YDR179W-A (Uncharacterized protein YDR179W-A) in Saccharomyces cerevisiae

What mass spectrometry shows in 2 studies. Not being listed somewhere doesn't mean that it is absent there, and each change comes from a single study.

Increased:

mitochondria isolated from Saccharomyces cerevisiae YPH499 cells; Sam37 S194E,S199E,T201E phosphomimetic mutant vs wild type, both at 37 °C: 1.7-fold (n=4)

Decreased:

mitochondria isolated from Saccharomyces cerevisiae YPH499 cells; 37 °C vs 23 °C in wild type: 1.7-fold (n=4)

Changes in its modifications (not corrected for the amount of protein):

S39 phosphorylation (Q03983): Saccharomyces cerevisiae cells grown in synthetic dextrose complete medium; rapamycin for 1 h vs untreated, in npr1 deletion cells: 2.1-fold lower (n=3)